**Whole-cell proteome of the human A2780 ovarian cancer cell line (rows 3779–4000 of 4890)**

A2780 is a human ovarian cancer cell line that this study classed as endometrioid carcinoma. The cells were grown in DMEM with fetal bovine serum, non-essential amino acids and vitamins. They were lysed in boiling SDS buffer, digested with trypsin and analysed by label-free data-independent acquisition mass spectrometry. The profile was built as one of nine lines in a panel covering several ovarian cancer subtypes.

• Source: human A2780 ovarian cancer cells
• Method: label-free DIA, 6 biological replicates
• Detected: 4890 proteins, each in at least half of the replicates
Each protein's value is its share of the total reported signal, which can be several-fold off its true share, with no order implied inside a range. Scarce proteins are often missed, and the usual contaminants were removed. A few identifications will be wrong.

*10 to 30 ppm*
Symbol	Description
AAMDC	Mth938 domain-containing protein
ACBD5	Acyl-CoA-binding domain-containing protein 5
ADAM9	Disintegrin and metalloproteinase domain-containing protein 9
ADARB1	Double-stranded RNA-specific editase 1
AFG2B	ATPase family gene 2 protein homolog B
AKAP12	A-kinase anchor protein 12
AKAP8	A-kinase anchor protein 8
ALG1	Chitobiosyldiphosphodolichol beta-mannosyltransferase
ANKLE2	Ankyrin repeat and LEM domain-containing protein 2
ANKRD52	Serine/threonine-protein phosphatase 6 regulatory ankyrin repeat subunit C
ARHGEF7	Rho guanine nucleotide exchange factor 7
ARSB	Arylsulfatase B
ATG5	Autophagy protein 5
ATP6AP2	Renin receptor
AURKA	Aurora kinase A
AVEN	Cell death regulator Aven
AXL	Tyrosine-protein kinase receptor UFO
BMI1	Polycomb complex protein BMI-1
BOD1L1	Biorientation of chromosomes in cell division protein 1-like 1
BRCC3	Lys-63-specific deubiquitinase BRCC36
CAMK2G	Calcium/calmodulin-dependent protein kinase type II subunit gamma
CBX2	Chromobox protein homolog 2
CBX4	E3 SUMO-protein ligase CBX4
CCDC102A	Coiled-coil domain-containing protein 102A
CCDC85C	Coiled-coil domain-containing protein 85C
CCNY	Cyclin-Y
CD59	CD59 glycoprotein
CD99	CD99 antigen
CDKAL1	Threonylcarbamoyladenosine tRNA methylthiotransferase
CEP78	Centrosomal protein of 78 kDa
CFAP298	Cilia- and flagella-associated protein 298
CHEK2	Serine/threonine-protein kinase Chk2
CHPF2	Chondroitin sulfate glucuronyltransferase
CHTOP	Chromatin target of PRMT1 protein
CHUK	Inhibitor of nuclear factor kappa-B kinase subunit alpha
CIT	Citron Rho-interacting kinase
CLN5	Bis(monoacylglycero)phosphate synthase CLN5
CNBP	CCHC-type zinc finger nucleic acid binding protein
COBLL1	Cordon-bleu protein-like 1
COG3	Conserved oligomeric Golgi complex subunit 3
COG4	Conserved oligomeric Golgi complex subunit 4
COG5	Conserved oligomeric Golgi complex subunit 5
COMMD10	COMM domain-containing protein 10
CPAP	Centrosomal P4.1-associated protein
CPT1A	Carnitine O-palmitoyltransferase 1, liver isoform
CSTF2T	Cleavage stimulation factor subunit 2 tau variant
CTNNA2/CTNNA1	Catenin alpha-2
CTU2	Cytoplasmic tRNA 2-thiolation protein 2
DCAF1	DDB1- and CUL4-associated factor 1
DCAF16	DDB1- and CUL4-associated factor 16
DDX51	ATP-dependent RNA helicase DDX51
ECSIT	Evolutionarily conserved signaling intermediate in Toll pathway, mitochondrial
EEF1AKMT2	EEF1A lysine methyltransferase 2
EEFSEC	Selenocysteine-specific elongation factor
EGLN1	Egl nine homolog 1
EIF1AD	Probable RNA-binding protein EIF1AD
EIF2AK4	eIF-2-alpha kinase GCN2
EIF2B2	Translation initiation factor eIF2B subunit beta
EPN1	Epsin-1
EXOC2	Exocyst complex component 2
EXOC5	Exocyst complex component 5
EXOSC1	Exosome complex component CSL4
F8A1	40-kDa huntingtin-associated protein
FARP1	FERM, ARHGEF and pleckstrin domain-containing protein 1
FARS2	Phenylalanine--tRNA ligase, mitochondrial
FASTKD5	FAST kinase domain-containing protein 5, mitochondrial
FBXO17	F-box only protein 17
FBXW11	F-box/WD repeat-containing protein 11
FSD1	Fibronectin type III and SPRY domain-containing protein 1
GALT	Galactose-1-phosphate uridylyltransferase
GCC1	GRIP and coiled-coil domain-containing protein 1
GINS2	DNA replication complex GINS protein PSF2
GLA	Alpha-galactosidase A
GMDS	GDP-mannose 4,6 dehydratase
GRIPAP1	GRIP1-associated protein 1
GSTT1	Glutathione S-transferase theta-1
GTF2E1	General transcription factor IIE subunit 1
HABP4	Intracellular hyaluronan-binding protein 4
HACL1	2-hydroxyacyl-CoA lyase 1
HDDC2	5'-deoxynucleotidase HDDC2
HDGFL3	Hepatoma-derived growth factor-related protein 3
HMOX1	Heme oxygenase 1
HOXC8	Homeobox protein Hox-C8
HSPG2	Basement membrane-specific heparan sulfate proteoglycan core protein
IDH3G	Isocitrate dehydrogenase [NAD] subunit gamma, mitochondrial
IFT74	Intraflagellar transport protein 74 homolog
INTS10	Integrator complex subunit 10
KDM2B	Lysine-specific demethylase 2B
KDM5C	Lysine-specific demethylase 5C
KHNYN	Protein KHNYN
KLC4	Kinesin light chain 4
LARP7	La-related protein 7
LRCH1	Leucine-rich repeat and calponin homology domain-containing protein 1
LSM1	U6 snRNA-associated Sm-like protein LSm1
LSM14B	Protein LSM14 homolog B
MALT1	Mucosa-associated lymphoid tissue lymphoma translocation protein 1
MCCC1	Methylcrotonoyl-CoA carboxylase subunit alpha, mitochondrial
MCM3AP	Germinal-center associated nuclear protein
MED20	Mediator of RNA polymerase II transcription subunit 20
MED23	Mediator of RNA polymerase II transcription subunit 23
MEF2D	Myocyte-specific enhancer factor 2D
MGST3	Glutathione S-transferase 3, mitochondrial
MICALL1	MICAL-like protein 1
MRPL33	Large ribosomal subunit protein bL33m
MRPS35	Small ribosomal subunit protein mS35
MSRB2	Methionine-R-sulfoxide reductase B2, mitochondrial
MTERF3	Transcription termination factor 3, mitochondrial
MTHFR	Methylenetetrahydrofolate reductase (NADPH)
MYLK	Myosin light chain kinase, smooth muscle
MYO5B	Unconventional myosin-Vb
NADK	NAD kinase
NCOA2	Nuclear receptor coactivator 2
NCOR2	Nuclear receptor corepressor 2
NKTR	NK-tumor recognition protein
NR2C2AP	Nuclear receptor 2C2-associated protein
NR2F2	COUP transcription factor 2
NTS	Neurotensin/neuromedin N
NUF2	Kinetochore protein Nuf2
NVL	Nuclear valosin-containing protein-like
ODR4	Protein odr-4 homolog
ORMDL3	ORM1-like protein 3
OTUD6B	Deubiquitinase OTUD6B
PACS1	Phosphofurin acidic cluster sorting protein 1
PARG	Poly(ADP-ribose) glycohydrolase
PARL	Presenilin-associated rhomboid-like protein, mitochondrial
PATL1	Protein PAT1 homolog 1
PCDH7	Protocadherin-7
PDCD2L	Programmed cell death protein 2-like
PDE4D	3',5'-cyclic-AMP phosphodiesterase 4D
PDZD11	PDZ domain-containing protein 11
PEX5	Peroxisomal targeting signal 1 receptor
PGGT1B	Geranylgeranyl transferase type-1 subunit beta
PIEZO1	Piezo-type mechanosensitive ion channel component 1
PIGS	GPI-anchor transamidase component PIGS
PIK3R2	Phosphatidylinositol 3-kinase regulatory subunit beta
PITPNA	Phosphatidylinositol transfer protein alpha isoform
PLA2G4A	Cytosolic phospholipase A2
PLBD1	Phospholipase B-like 1
PLK1	Serine/threonine-protein kinase PLK1
POLE	DNA polymerase epsilon catalytic subunit A
POLE4	DNA polymerase epsilon subunit 4
PPHLN1	Periphilin-1
PPM1A	Protein phosphatase 1A
PPP2R5C	Serine/threonine-protein phosphatase 2A 56 kDa regulatory subunit gamma isoform
PRKAA2/PRKAA1	5'-AMP-activated protein kinase catalytic subunit alpha-2
PSMG4	Proteasome assembly chaperone 4
PTGR2	Prostaglandin reductase 2
PUM2	Pumilio homolog 2
PYGO2	Pygopus homolog 2
RAB32	Ras-related protein Rab-32
RAB8A	Ras-related protein Rab-8A
RANBP10	Ran-binding protein 10
RAP1A	Ras-related protein Rap-1A
RBM42	RNA-binding protein 42
RETREG3	Reticulophagy regulator 3
REXO4	RNA exonuclease 4
RNF126	E3 ubiquitin-protein ligase RNF126
RRP7A	Ribosomal RNA-processing protein 7 homolog A
SAP30	Histone deacetylase complex subunit SAP30
SARDH	Sarcosine dehydrogenase, mitochondrial
SDSL	Serine dehydratase-like
SEL1L	Protein sel-1 homolog 1
SEPTIN5	Septin-5
SFXN4	Sideroflexin-4
SH2D4A	SH2 domain-containing protein 4A
SH3BP1	SH3 domain-binding protein 1
SIRT5	NAD-dependent protein deacylase sirtuin-5, mitochondrial
SLC30A9	Proton-coupled zinc antiporter SLC30A9, mitochondrial
SLC33A1	Acetyl-coenzyme A transporter 1
SLC35E1	Solute carrier family 35 member E1
SMAD2	Mothers against decapentaplegic homolog 2
SMAP	Small acidic protein
SMARCD2	SWI/SNF-related matrix-associated actin-dependent regulator of chromatin subfamily D member 2
SMG8	Nonsense-mediated mRNA decay factor SMG8
SNUPN	Snurportin-1
SOAT1	Sterol O-acyltransferase 1
SOD2	Superoxide dismutase [Mn], mitochondrial
SP100	Nuclear autoantigen Sp-100
SPNS1	Protein spinster homolog 1
SRXN1	Sulfiredoxin-1
STAT5B	Signal transducer and activator of transcription 5B
STRIP1	Striatin-interacting protein 1
SURF6	Surfeit locus protein 6
SYAP1	Synapse-associated protein 1
TAF2	Transcription initiation factor TFIID subunit 2
TCEAL4	Transcription elongation factor A protein-like 4
TDRD3	Tudor domain-containing protein 3
TDRKH	Tudor and KH domain-containing protein
TFIP11	Tuftelin-interacting protein 11
THOC5	THO complex subunit 5
TLN2	Talin-2
TMEM165	Putative divalent cation/proton antiporter TMEM165
TMEM230	Transmembrane protein 230
TMEM41A	Transmembrane protein 41A
TOLLIP	Toll-interacting protein
TOX4	TOX high mobility group box family member 4
TRAPPC12	Trafficking protein particle complex subunit 12
TRAPPC2L	Trafficking protein particle complex subunit 2-like protein
TRIM24	Transcription intermediary factor 1-alpha
TRPM4	Transient receptor potential cation channel subfamily M member 4
TTC38	Tetratricopeptide repeat protein 38
TUBB2A/TUBB2B	Tubulin beta-2A chain
UBQLN2	Ubiquilin-2
UBR7	Putative E3 ubiquitin-protein ligase UBR7
UNG	Uracil-DNA glycosylase
UQCRH	Cytochrome b-c1 complex subunit 6, mitochondrial
USE1	Vesicle transport protein USE1
USP16	Ubiquitin carboxyl-terminal hydrolase 16
USP28	Ubiquitin carboxyl-terminal hydrolase 28
VTI1B	Vesicle transport through interaction with t-SNAREs homolog 1B
WARS2	Tryptophan--tRNA ligase, mitochondrial
WASH6P	WAS protein family homolog 6
WASHC1/WASH6P	WASH complex subunit 1
YTHDF1	YTH domain-containing family protein 1
ZC3H7A	Zinc finger CCCH domain-containing protein 7A
ZFP91	E3 ubiquitin-protein ligase ZFP91
ZMPSTE24	CAAX prenyl protease 1 homolog
ZMYM4	Zinc finger MYM-type protein 4
ZNF148	Zinc finger protein 148
ZNF217	Zinc finger protein 217
ZNF24	Zinc finger protein 24
ZNF428	Zinc finger protein 428